## Oryza sativa Os06g0653800 protein (Os06g0653800) [Q67WC9]

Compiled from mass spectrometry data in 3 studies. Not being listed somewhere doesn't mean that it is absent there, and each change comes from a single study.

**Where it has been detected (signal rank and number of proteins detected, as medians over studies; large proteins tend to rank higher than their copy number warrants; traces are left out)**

- cultured cells; rank 510 of 1900 (1 study)
- seedling; rank 2000 of 4200 (1 study)
- shoot; rank 2200 of 4300 (1 study)
- shoot (Oryza sativa with Rhizoctonia solani); rank 2400 of 4300 (1 study)